Trypanosoma cruzi TCDM_08833 ODAD1 central coiled coil region domain-containing protein [V5BBE7]

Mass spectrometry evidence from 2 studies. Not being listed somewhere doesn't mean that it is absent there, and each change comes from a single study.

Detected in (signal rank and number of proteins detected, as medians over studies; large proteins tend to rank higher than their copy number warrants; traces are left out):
- cultured cells — rank 1200 of 3400 (2 studies, 520 to 1900)
- cultured cells (Trypanosoma cruzi with Rattus norvegicus) — rank 2100 of 3100 (1 study)

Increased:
- Trypanosoma cruzi Sylvio X10 metacyclic trypomastigotes purified from culture vs Trypanosoma cruzi Sylvio X10 epimastigotes from axenic culture | metacyclic trypomastigotes vs epimastigotes | 2.6× (n=4)
- Trypanosoma cruzi Sylvio X10 cell culture-derived trypomastigotes from infected H9-C2 cardiomyocyte cultures vs Trypanosoma cruzi Sylvio X10 epimastigotes from axenic culture | cell-derived trypomastigotes vs epimastigotes | 2.4× (n=4)